# Q8WMQ6 – Filamin A in Bos taurus

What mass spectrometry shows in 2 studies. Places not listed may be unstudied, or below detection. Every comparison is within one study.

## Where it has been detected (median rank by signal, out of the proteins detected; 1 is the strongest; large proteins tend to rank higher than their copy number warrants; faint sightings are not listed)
cumulus cells — #460 of 2100 (1 study)
MDBK cells — #1100 of 3100 (1 study)
MDBK cells (Bos taurus with Caprine alphaherpesvirus 1) — #1200 of 3100 (1 study)